tpm2 Tropomyosin 2 (beta) in Danio rerio

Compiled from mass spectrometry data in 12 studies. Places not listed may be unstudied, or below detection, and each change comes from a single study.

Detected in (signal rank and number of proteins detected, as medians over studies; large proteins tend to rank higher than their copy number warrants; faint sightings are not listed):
larval trunk: #76 of 5700 (1 study)
gut: #58 of 480 (1 study)
testis: #140 of 1100 (1 study)
larva: #160 of 1300 (1 study)
eye: #220 of 1700 (2 studies, 210 to 220)
liver: #400 of 3000 (2 studies, 240 to 560)
gastrointestinal tract: #350 of 1700 (1 study)
atrium: #1100 of 5300 (1 study)
ventricle: #1900 of 5000 (1 study)
embryo: #2200 of 3800 (1 study)
sperm: #2600 of 4700 (1 study)

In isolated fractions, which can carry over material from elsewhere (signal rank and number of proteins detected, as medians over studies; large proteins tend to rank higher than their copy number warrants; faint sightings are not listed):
skeletal muscle, mitochondria: #200 of 1100 (1 study)